## Rattus norvegicus Fbxl17, F-box and leucine-rich repeat protein 17

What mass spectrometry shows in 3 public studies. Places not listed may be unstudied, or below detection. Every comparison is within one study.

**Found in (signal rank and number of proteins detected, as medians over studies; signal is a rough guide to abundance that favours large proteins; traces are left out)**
* INS-1E cells: #4000 of 10000 (1 study)
* neurointermediate lobe of pituitary: #4100 of 7000 (1 study)
* heart: #4100 of 6700 (1 study)

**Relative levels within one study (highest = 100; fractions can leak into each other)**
* fractions of INS-1E cells: cytoplasm 100, whole 39, nucleus 32, membranes 30

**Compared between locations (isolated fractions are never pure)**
* Rattus norvegicus INS-1E cells; cytoplasm vs total lysate: 1.8× higher (n=3)
* Rattus norvegicus INS-1E cells; membrane fraction vs total lysate: 1.6× lower (n=3)